# Amuc_0530 – Transketolase in Akkermansia muciniphila [B2UNZ8]

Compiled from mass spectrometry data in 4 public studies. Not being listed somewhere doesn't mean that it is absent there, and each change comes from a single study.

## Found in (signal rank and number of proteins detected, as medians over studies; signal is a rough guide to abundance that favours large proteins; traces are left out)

cultured cells: rank 150 of 1100 (2 studies, 47 to 260)
feces (Mus musculus with Bacteroides caecimuris with Akkermansia muciniphila): rank 2400 of 3900 (1 study)

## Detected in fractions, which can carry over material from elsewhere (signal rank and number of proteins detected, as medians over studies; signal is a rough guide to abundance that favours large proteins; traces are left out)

cultured cells, EV-free supernatant: rank 150 of 1000 (1 study)

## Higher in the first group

feces of gnotobiotic mice colonized with Bacteroides caecimuris; added Akkermansia muciniphila vs Bacteroides caecimuris alone, in control mice: quantified only in wild type, +Akkermansia (n=6)
feces of gnotobiotic mice colonized with Bacteroides caecimuris; added Akkermansia muciniphila vs Bacteroides caecimuris alone, in Hsp60-deleted mice: quantified only in Hsp60 deletion, +Akkermansia (n=6)

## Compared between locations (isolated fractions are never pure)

secreted fractions of Akkermansia muciniphila culture medium; extracellular vesicles vs EV-free supernatant: 6.8× lower (n=3)